**CTNND1 – Catenin delta 1 in Gallus gallus**

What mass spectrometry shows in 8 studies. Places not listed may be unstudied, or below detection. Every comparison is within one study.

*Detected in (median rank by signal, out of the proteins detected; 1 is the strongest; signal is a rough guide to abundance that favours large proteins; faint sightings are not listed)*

- bursa of Fabricius (Gallus gallus with Reticuloendotheliosis virus) — no. 520 of 5600 (1 study)
- midbrain — no. 680 of 5800 (1 study)
- liver — no. 830 of 5300 (1 study)
- embryonic fibroblasts — no. 580 of 2300 (1 study)
- chondrogenic micromass culture — no. 1200 of 5900 (1 study)
- brain — no. 1600 of 6300 (1 study)
- DT40 cells — no. 1700 of 4100 (1 study)

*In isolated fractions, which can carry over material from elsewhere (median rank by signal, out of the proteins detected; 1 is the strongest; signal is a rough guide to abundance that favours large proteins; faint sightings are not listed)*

- DT40 cells, chromatin — no. 1400 of 5700 (1 study)

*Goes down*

- chondrogenic micromass cultures from chicken embryonic limb bud chondroprogenitor cells; day 15 vs day 1 of chondrogenic culture: 2.6x (n=3)
- chondrogenic micromass cultures from chicken embryonic limb bud chondroprogenitor cells; day 6 vs day 1 of chondrogenic culture: 4.6x (n=3)

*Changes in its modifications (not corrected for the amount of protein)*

- S269 phosphorylation (A0A3Q2U7N3): chicken embryos (blastoderm); 4 h incubation at 37.8 °C vs diapause: 1.6x lower (n=3)
- S350 phosphorylation (A0A3Q2U7N3): chicken embryos (blastoderm); 4 h incubation at 37.8 °C vs diapause: 1.3x lower (n=3)